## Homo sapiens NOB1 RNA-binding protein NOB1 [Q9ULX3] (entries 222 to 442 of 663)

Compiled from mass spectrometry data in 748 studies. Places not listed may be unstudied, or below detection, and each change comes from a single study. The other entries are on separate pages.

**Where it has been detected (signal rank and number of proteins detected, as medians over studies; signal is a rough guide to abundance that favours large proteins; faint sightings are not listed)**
* RPE1 cells | #2200 of 4600 (3 studies, 1600 to 2500)
* SCC13 cells | #2200 of 4400 (1 study)
* cardiac endothelial cells | #3000 of 8400 (1 study)
* skin | #2200 of 4700 (1 study)
* HEK293T cells (Homo sapiens with Severe acute respiratory syndrome coronavirus 2) | #2400 of 5200 (1 study)
* SK-BR-3 cells | #2200 of 4500 (2 studies, 1500 to 2900)
* liver endothelial cells | #3000 of 8400 (1 study)
* OCI-Ly1 cells | #2900 of 7900 (1 study)
* embryoid bodies | #2800 of 7200 (1 study)
* HFFF-TERT fibroblasts (Homo sapiens with Human betaherpesvirus 5) | #2800 of 7000 (2 studies, 2700 to 2900)
* NALM-6 cells | #3000 of 8100 (1 study)
* colorectal tumor | #3000 of 8000 (2 studies, 1700 to 4300)
* CD8+ T cells | #1800 of 2900 (1 study)
* prostate cancer cells | #3000 of 8400 (2 studies, 2000 to 4100)
* HPNE cells | #2300 of 4900 (1 study)
* N/TERT keratinocytes | #2300 of 4700 (1 study)
* HFF-1 cells | #2800 of 7200 (2 studies, 2400 to 3300)
* HBEC3-KT cells | #2300 of 4600 (1 study)
* U251 cells | #2700 of 6600 (2 studies, 2400 to 3100)
* Hep3B2.1-7 cells | #2700 of 6600 (1 study)
* BT-20 cells | #2600 of 6000 (2 studies, 2300 to 2900)
* T47D cells | #2600 of 5900 (3 studies, 2100 to 3400)
* NIH:OVCAR-3 cells | #2400 of 4900 (1 study)
* MCF-7 cells | #2700 of 6400 (19 studies, middle half 2300 to 3300)
* rectal cancer | #2200 of 4000 (1 study)
* A549-hACE2 cells (Homo sapiens with Severe acute respiratory syndrome coronavirus 2) | #2800 of 6700 (1 study)
* T24 cells | #2300 of 4400 (4 studies, 1600 to 3500)
* breast | #2600 of 5900 (1 study)
* Expi293F cells | #2000 of 3400 (1 study)
* BJ-5ta cells | #2700 of 6400 (1 study)
* vertebra bone marrow | #2500 of 5400 (1 study)
* SaOS-2 cells | #2500 of 5400 (2 studies, 2500 to 2600)
* Panc-1 cells | #2800 of 6600 (5 studies, 2400 to 3400)
* SeAx cells | #2000 of 3500 (1 study)
* ovarian clear cell carcinoma cells | #2700 of 6100 (1 study)
* BT-474 cells | #2700 of 6100 (3 studies, 2400 to 3700)
* skin fibroblasts | #2500 of 5000 (4 studies, 2300 to 2600)
* TEX cells | #2800 of 6800 (1 study)
* hTERT RPE-1 cells | #3100 of 7800 (2 studies, 2300 to 3800)
* H226 cells | #2000 of 3100 (1 study)
* GAMG cells | #2900 of 7000 (2 studies, 2000 to 3800)
* neural stem cells | #3200 of 8400 (2 studies, 2600 to 3800)
* MOLT-16 cells | #2000 of 3400 (1 study)
* prostate tumor orthograft (Homo sapiens with Mus musculus) | #1900 of 3000 (1 study)
* cervical squamous cell carcinoma cells | #2800 of 6300 (1 study)
* mobilized peripheral blood CD34+ cells | #3200 of 8300 (1 study)
* TIG-3 cells | #2900 of 6700 (1 study)
* iPSC-derived cardiac cells | #2900 of 6800 (1 study)
* A673 cells | #2700 of 5900 (2 studies, 2400 to 3000)
* CD8+ CAR-T cells | #2800 of 6400 (1 study)
* THP-1 cells (Homo sapiens with Mycobacterium marinum) | #2000 of 3100 (1 study)
* SK-HEP-1 cells | #2100 of 3600 (1 study)
* SK-N-BE(2) cells | #2900 of 6800 (2 studies)
* A549-hACE2 cells | #2900 of 6700 (1 study)
* SEM cells | #3200 of 8100 (1 study)
* endothelial colony forming cells | #3200 of 8300 (1 study)
* enteroids | #2800 of 6300 (1 study)
* keratinocytes | #2300 of 4300 (3 studies, 1800 to 2600)
* THP-1 macrophages (Homo sapiens with Vaccinia virus) | #3000 of 7200 (1 study)
* RPTEC/TERT1 cells | #2300 of 4000 (1 study)
* nasal mucosa | #2300 of 4000 (1 study)
* HFFF2 cells (Homo sapiens with Human betaherpesvirus 5) | #3000 of 6800 (1 study)
* lung adenocarcinoma cells | #3100 of 7100 (2 studies, 1600 to 4600)
* CD4+ T cells | #3300 of 7700 (2 studies, 2500 to 4000)
* BT-549 cells | #3100 of 7000 (3 studies, 2000 to 3600)
* AGS cells | #2700 of 5300 (3 studies, 2400 to 2900)
* cancer-associated fibroblasts | #3100 of 6700 (2 studies, 2900 to 3200)
* HGEK-16 gingival keratinocytes | #2100 of 3100 (1 study)
* Huh7 xenograft tumor (Homo sapiens with Mus musculus) | #2500 of 4400 (1 study)
* Mast97 cells | #3500 of 8700 (1 study)
* MDA-MB-415 cells | #2400 of 4000 (1 study)
* SK-OV-3 cells | #2500 of 4400 (2 studies, 2400 to 2600)
* hESC-derived organoids | #3200 of 7200 (1 study)
* AMO-1 cells | #2400 of 3900 (2 studies, 1100 to 3700)
* iPSC-derived myoblasts | #2900 of 5700 (1 study)
* A549 cells (Homo sapiens with Severe acute respiratory syndrome coronavirus 2) | #2400 of 4100 (4 studies, 1300 to 2700)
* SCC-25 cells | #2200 of 3300 (1 study)
* iPSC-derived neurons | #3300 of 7500 (4 studies, 1700 to 5500)
* mesenchymal stem cells | #3200 of 6900 (2 studies, 2600 to 3700)
* valve interstitial cells | #3300 of 7600 (1 study)
* HFFF2 cells | #3100 of 6700 (1 study)
* KMS-34 cells | #2600 of 4700 (1 study)
* adipose-derived stem cells | #2100 of 3100 (1 study)
* MUTZ-3 cells | #2500 of 4200 (1 study)
* HepAD38 cells | #2600 of 4400 (1 study)
* liver sinusoidal endothelial cells | #3200 of 6800 (1 study)
* cultured breast cell line | #3200 of 6900 (1 study)
* HSC-6 cells | #2200 of 3200 (1 study)
* HMC3 cells | #3500 of 8100 (2 studies, 2900 to 4100)
* colorectal adenoma | #2800 of 5200 (2 studies, 2300 to 3300)
* jejunal enteroids | #3200 of 6700 (1 study)
* Merkel cell carcinoma xenograft tumor (Homo sapiens with Mus musculus) | #4100 of 11000 (1 study)
* iPSC-derived cardiomyocytes | #3700 of 8800 (2 studies, 3200 to 4200)
* neural progenitor cells | #3400 of 7300 (3 studies, 2600 to 4000)
* THP-1 macrophages | #2900 of 5500 (5 studies, 2200 to 3800)
* ACHN cells | #2300 of 3400 (1 study)
* pelvis bone marrow | #2900 of 5500 (1 study)
* OVSAHO cells | #2800 of 5000 (1 study)
* A375R cells | #3000 of 5600 (1 study)
* A1847 cells | #2700 of 4400 (1 study)
* C3A cells | #2400 of 3400 (1 study)
* NT2-D1 cells | #2800 of 4800 (1 study)
* Ewing sarcoma xenograft tumors (Homo sapiens with Mus musculus) | #3000 of 5600 (1 study)
* LS174T cells | #2800 of 4700 (2 studies, 2000 to 3600)
* Ewing sarcoma cells | #3500 of 7300 (1 study)
* peripheral blood leukocytes | #2600 of 4100 (1 study)
* foreskin fibroblasts | #3500 of 7200 (1 study)
* colon goblet cells | #3400 of 6800 (1 study)
* patient-derived tumoroids | #3400 of 6600 (1 study)
* neuroblastoma cells | #2600 of 3800 (1 study)
* iPSC-derived endothelial cells | #3400 of 6700 (1 study)
* NCI-H929 cells | #3900 of 8500 (1 study)
* iPSC-derived astrocytes (Homo sapiens with JC polyomavirus) | #3600 of 7600 (1 study)
* AsPC-1 cells | #3100 of 5300 (2 studies, 2700 to 3500)
* bone marrow plasma cells | #2900 of 4900 (2 studies, 2700 to 3200)
* pericytes | #3400 of 6500 (1 study)
* SK-MEL-239 cells | #2900 of 4700 (1 study)
* KCNR cells | #4000 of 8700 (1 study)
* RC-K8 cells | #3800 of 7800 (1 study)
* MDA-MB-231 cells | #3300 of 5900 (15 studies, middle half 2400 to 4100)
* BeWo b30 cells | #2700 of 4000 (1 study)
* medulloblastoma | #3900 of 8200 (1 study)
* umbilical vein endothelial cells | #3400 of 6200 (2 studies)
* iPSC-derived macrophages | #4100 of 9100 (1 study)
* peripheral blood leukemia cells | #3300 of 5800 (1 study)
* DAOY cells | #3300 of 5900 (2 studies, 3300 to 3400)
* CD34+ hematopoietic stem/progenitor cells | #3600 of 7000 (1 study)
* cerebral organoids | #3500 of 6500 (4 studies, 2100 to 4900)
* medulloblastoma tumor | #3900 of 8300 (1 study)
* MKL-1 cells (Homo sapiens with Merkel cell polyomavirus) | #2700 of 3900 (1 study)
* KM12L4a cells | #3300 of 5600 (1 study)
* aortic smooth muscle cells | #3200 of 5300 (1 study)
* pericytes (Homo sapiens with Human immunodeficiency virus 1 with Severe acute respiratory syndrome coronavirus 2) | #3500 of 6500 (1 study)
* BT40 cells | #3000 of 4600 (1 study)
* K029A cells | #3600 of 6600 (1 study)
* pericytes (Homo sapiens with Severe acute respiratory syndrome coronavirus 2) | #3500 of 6500 (1 study)
* glioblastoma cells | #4100 of 8700 (2 studies, 1800 to 6400)
* NCI-H2030 cells | #3300 of 5600 (2 studies, 2900 to 3700)
* VCaP cells | #3700 of 7100 (1 study)
* brain microvascular endothelial cells | #3200 of 5100 (4 studies, 2800 to 3400)
* OVCAR-8 cells | #3600 of 6600 (1 study)
* KGN cells | #2800 of 4100 (3 studies, 2300 to 2900)
* lung tumor | #3700 of 6800 (2 studies, 3400 to 3900)
* CaOV3 cells | #3200 of 5000 (1 study)
* HPAC cells | #3500 of 6100 (1 study)
* DKFZ-BT40 cells | #3300 of 5600 (1 study)
* MFM223 and MDA-MB-231 cells | #3700 of 6900 (1 study)
* NCI-H1568 cells | #3800 of 7200 (1 study)
* HCCLM3 cells | #3400 of 5800 (1 study)
* glioma stem cells | #4200 of 8500 (2 studies, 4000 to 4400)
* fibroblasts (Homo sapiens with Murine respirovirus) | #3900 of 7300 (1 study)
* dermal fibroblasts | #3500 of 5900 (5 studies, 2500 to 4100)
* KURAMOCHI cells | #3200 of 5100 (1 study)
* pelvis | #3400 of 5400 (1 study)
* transplanted colon organoids | #3100 of 4700 (1 study)
* dermal lymphatic endothelial cells | #3100 of 4600 (1 study)
* low-grade serous ovarian carcinoma cell lines | #3400 of 5500 (1 study)
* granulosa cells | #3500 of 5700 (1 study)
* BE(2)-C cells | #4000 of 7400 (1 study)
* liver spheroids | #3600 of 5900 (1 study)
* HLE-B3 cells | #3200 of 4600 (1 study)
* LM2 cells | #4100 of 7400 (1 study)
* MCF7 and T47D cells | #4100 of 7400 (1 study)
* intestinal epithelial cell monolayers | #3500 of 5500 (1 study)
* prostate cancer organoids | #4000 of 7100 (1 study)
* breast tumor | #3900 of 6700 (1 study)
* mesangial cells | #4000 of 6800 (1 study)
* LPS141 cells | #3900 of 6600 (1 study)
* head and neck squamous cell carcinoma tumor | #4600 of 9200 (1 study)
* SW1990 cells | #4000 of 7000 (1 study)
* lentoid bodies | #4500 of 8700 (1 study)
* KBM-7 cells | #4200 of 7500 (1 study)
* HPAF-II cells | #3400 of 4900 (1 study)
* peripheral blood mononuclear cells | #3800 of 5900 (1 study)
* skin organoid epidermis | #4100 of 7100 (1 study)
* fibroblasts (Homo sapiens with human cytomegalovirus) | #4000 of 6600 (1 study)
* MAST109 cells | #4600 of 8700 (1 study)
* SK-N-BE(2) cells (Homo sapiens with Human alphaherpesvirus 3) | #3700 of 5600 (1 study)
* H4 cells | #3500 of 5100 (1 study)
* pancreatic islets | #4100 of 6900 (1 study)
* iPSC-derived astrocytes | #4200 of 6900 (2 studies, 3800 to 4500)
* cholangiocytes | #4300 of 7500 (1 study)
* lung | #5000 of 9800 (2 studies, 4000 to 5900)
* D283 Med cells | #4900 of 9600 (1 study)
* adrenal gland | #4200 of 6900 (2 studies, 3200 to 5200)
* luminal progenitor cells | #3900 of 5800 (1 study)
* PEO1 cells | #4000 of 6300 (1 study)
* pancreas | #4000 of 6200 (1 study)
* HFFF-TERT fibroblasts (Homo sapiens with human cytomegalovirus) | #4400 of 7300 (1 study)
* DKFZ-BT66 cells | #3900 of 5700 (1 study)
* induced neurons | #4100 of 6200 (3 studies, 520 to 4300)
* pancreatic neuroendocrine neoplasm | #4300 of 7000 (1 study)
* kidney | #4200 of 6400 (1 study)
* tumor | #4100 of 6200 (1 study)
* ovarian tumor | #4800 of 8100 (2 studies, 4800 to 4900)
* placenta barrier model | #4600 of 7000 (1 study)
* TT cells | #5000 of 8100 (1 study)
* iPSC-derived retinal pigment epithelium | #4900 of 7600 (1 study)
* COR-L24 cells | #5400 of 8500 (1 study)
* iPSC-derived neuronal cells | #5300 of 7600 (1 study)
* ARPE-19 cells | #5700 of 8300 (1 study)
* NCI-H660 cells | #6500 of 9500 (1 study)

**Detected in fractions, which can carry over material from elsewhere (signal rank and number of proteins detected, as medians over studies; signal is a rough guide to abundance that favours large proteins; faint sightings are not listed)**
* KU812 cells, RNA-binding proteome | #350 of 1400 (1 study)
* SHEP21N cells, membranes | #580 of 3200 (1 study)
* K562 cells, NP-40-soluble fraction | #940 of 5400 (1 study)
* HEK293F cells, cytoplasm | #1100 of 5700 (1 study)
* ARH-77 cells, cell surface | #720 of 2500 (1 study)
* BLaER1 cells, chromatin | #1100 of 4800 (1 study)
* HEK293T cells, REEP5-positive ER membrane vesicles | #990 of 3700 (1 study)
* HEK293 cells, cytosol | #990 of 3500 (1 study)
* iPSC-derived cardiac fibroblast matrix, decellularized extracellular matrix | #1400 of 5700 (1 study)
* IMR-90 cells, insoluble fraction | #1600 of 7300 (1 study)
* A549 cells, early endosomes (Homo sapiens with Influenza A virus) | #1900 of 7400 (1 study)
* HEK293T cells, microsomes | #1800 of 6400 (1 study)
* A549 cells, late endosomes (Homo sapiens with Influenza A virus) | #2100 of 7200 (1 study)

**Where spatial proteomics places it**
* proteasome (UniProt gives nucleus) | A549 cells

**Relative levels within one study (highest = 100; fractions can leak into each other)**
* SUM149PT cells 100, BT-20 cells 97, CAL-51 cells 97, HCC38 cells 74, down to HCC1419 cells 55
* HCC2157 cells 100, BT-549 cells 77, MDA-MB-468 cells 74, HCC1599 cells 62, down to SUM185PE cells 42
* liver sinusoidal endothelial cells 100, hepatic stellate cells 29, hepatocytes 16
* induced pluripotent stem cells 100, embryoid bodies 67, foreskin fibroblasts 53
* embryonic stem cells 100, foreskin fibroblasts 70, embryoid bodies 52